hemL2, Glutamate-1-semialdehyde 2,1-aminomutase 2, Staphylococcus aureus

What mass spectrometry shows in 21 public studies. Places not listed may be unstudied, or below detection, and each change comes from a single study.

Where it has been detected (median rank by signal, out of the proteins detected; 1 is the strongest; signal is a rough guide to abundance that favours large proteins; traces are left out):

cultured cells	#380 of 1400 (19 studies, middle half 300 to 430)

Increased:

monensin-resistant mutant 2 vs susceptible parent strain — Staphylococcus aureus USA300 JE2 strains grown in Mueller-Hinton broth — 1.4-fold (n=2)
monensin-resistant mutant 4 vs susceptible parent strain — Staphylococcus aureus USA300 JE2 strains grown in Mueller-Hinton broth — 1.3-fold (n=2)
6 h vs 3 h of growth — cells of Staphylococcus aureus USA300 LAC grown in TSB — 1.9-fold (n=4)
16 h vs 3 h of growth — cells of Staphylococcus aureus USA300 LAC grown in TSB — 1.8-fold (n=4)
16 h vs 3 h of growth — secreted proteins from Staphylococcus aureus USA300 LAC cultures grown in TSB — 2.1-fold (n=4)

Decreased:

6 h vs 3 h of growth — secreted proteins from Staphylococcus aureus USA300 LAC cultures grown in TSB — 2.3-fold (n=4)

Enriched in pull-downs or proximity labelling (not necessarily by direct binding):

PL11 probe enrichment vs DMSO — probe-labelled proteins enriched from live Staphylococcus aureus USA300 TnpdxS cells — 59-fold (n=3)